CHTOP, Chromatin target of PRMT1, Chlorocebus sabaeus [A0A0D9S5N0]

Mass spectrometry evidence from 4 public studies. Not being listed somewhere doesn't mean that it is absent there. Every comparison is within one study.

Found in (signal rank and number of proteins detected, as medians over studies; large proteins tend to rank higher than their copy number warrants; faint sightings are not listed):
  COS-7 cells | rank 980 of 7900 (1 study)
  Vero E6 cells (Chlorocebus sabaeus with Severe acute respiratory syndrome coronavirus 2) | rank 1600 of 4400 (3 studies, 960 to 3200)
  Vero E6 cells | rank 2800 of 5100 (2 studies, 2600 to 3100)